Title: Arabidopsis thaliana (thale cress) hypothetical protein (At5g52960) [AT5G52960]

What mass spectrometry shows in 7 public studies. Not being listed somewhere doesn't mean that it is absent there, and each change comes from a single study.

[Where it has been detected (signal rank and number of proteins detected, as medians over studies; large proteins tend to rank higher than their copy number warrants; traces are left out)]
- leaf | rank 1100 of 2900 (4 studies, 830 to 1900)
- whole plant | rank 2400 of 4600 (2 studies, 2200 to 2600)

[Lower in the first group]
- Arabidopsis thaliana plants; carbon starvation vs control with carbon, in atg5 knockout: 1.5× (n=4)
- Arabidopsis thaliana plants; nitrogen starvation vs control with nitrogen, in atg5 knockout: 11× (n=4)
- Arabidopsis thaliana plants; nitrogen starvation vs control with nitrogen, in atg7 knockout: quantified only in atg7 control (n=4)
- Arabidopsis thaliana plants; nitrogen starvation vs control with nitrogen, in atg8 nine-gene mutant: quantified only in atg8 control (n=4)

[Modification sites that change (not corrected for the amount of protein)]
- S71 phosphorylation (AT5G52960): leaves of Arabidopsis thaliana plants grown on agar medium under short days, harvested at the end of the night; pck2 knockdown vs wild type: 3.3× lower (n=3)